40S ribosomal protein S27 (LOC107915457), Gossypium hirsutum

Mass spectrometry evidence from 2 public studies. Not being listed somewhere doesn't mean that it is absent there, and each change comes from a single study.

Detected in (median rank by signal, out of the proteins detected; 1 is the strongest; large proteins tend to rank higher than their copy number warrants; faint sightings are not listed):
* pollen, tetrad stage  rank 220 of 4400 (1 study)
* pollen, uninucleate microspore stage  rank 390 of 4400 (1 study)
* leaf  rank 420 of 3000 (1 study)
* pollen, binucleate microspore stage  rank 680 of 4500 (1 study)
* pollen  rank 300 of 810 (1 study)
* anther  rank 920 of 3100 (1 study)
* mature pollen  rank 1200 of 4400 (1 study)